== Proteasome subunit beta (GLYMA_03G244700), Glycine max ==

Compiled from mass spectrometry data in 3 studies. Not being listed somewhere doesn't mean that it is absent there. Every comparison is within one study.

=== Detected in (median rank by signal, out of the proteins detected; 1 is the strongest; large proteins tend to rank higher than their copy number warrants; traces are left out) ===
  tofu | rank 630 of 1300 (1 study)
  miso (microbial community with Glycine max) | rank 640 of 1200 (1 study)
  leaf | rank 2000 of 4500 (2 studies, 920 to 3100)